**rpoZ, DNA-directed RNA polymerase subunit omega, Streptococcus pneumoniae**

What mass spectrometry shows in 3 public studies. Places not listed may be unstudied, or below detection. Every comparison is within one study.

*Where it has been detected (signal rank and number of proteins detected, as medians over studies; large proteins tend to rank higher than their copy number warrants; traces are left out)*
• cultured cells [no. 450 of 1100 (2 studies, 450 to 460)]

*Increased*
• in vivo-mimicking metal medium (IVM-CDM) vs standard CDM — Streptococcus pneumoniae strain BHN100 cultured to exponential phase — 1.6-fold (n=3)

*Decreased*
• SPD_0839 overexpression vs empty plasmid control — Streptococcus pneumoniae serotype 2 strain D39 cells — 1.5-fold (n=3)